Title: PITPNB – Uncharacterized protein in Gallus gallus [Q5ZIY2]

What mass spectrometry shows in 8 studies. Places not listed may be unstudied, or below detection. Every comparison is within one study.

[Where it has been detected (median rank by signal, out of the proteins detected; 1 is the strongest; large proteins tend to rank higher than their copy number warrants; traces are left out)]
- bursa of Fabricius (Gallus gallus with Reticuloendotheliosis virus)	#430 of 5600 (1 study)
- breast muscle	#240 of 1300 (1 study)
- chondrogenic micromass culture	#850 of 5900 (1 study)
- brain	#940 of 6300 (1 study)
- midbrain	#1100 of 5800 (1 study)
- DT40 cells	#1100 of 5100 (2 studies, 1100 to 1200)
- liver	#1600 of 5300 (1 study)

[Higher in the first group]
- day 15 vs day 1 of chondrogenic culture, in chondrogenic micromass cultures from chicken embryonic limb bud chondroprogenitor cells: 1.6-fold (n=3)